Cricetulus griseus Histone H2A (LOC100757539) [G3I968]

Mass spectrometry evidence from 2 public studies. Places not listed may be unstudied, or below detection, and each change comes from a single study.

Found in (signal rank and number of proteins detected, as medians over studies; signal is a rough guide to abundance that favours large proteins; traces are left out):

- CHO-K1GS cells [#750 of 4700 (1 study)]

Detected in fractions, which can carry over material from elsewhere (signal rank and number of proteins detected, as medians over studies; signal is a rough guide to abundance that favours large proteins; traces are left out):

- CHO-K1 cells, extracellular vesicles [#12 of 280 (1 study)]
- CHO-K1 cells, microvesicles [#35 of 300 (1 study)]

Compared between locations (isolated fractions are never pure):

- small extracellular vesicles vs microvesicles, logarithmic phase, in Cricetulus griseus CHO-K1 cells: 3.5× higher (n=2)
- small extracellular vesicles vs soluble host cell protein, late death phase, in Cricetulus griseus CHO-K1 cells: quantified only in EV late death (n=2)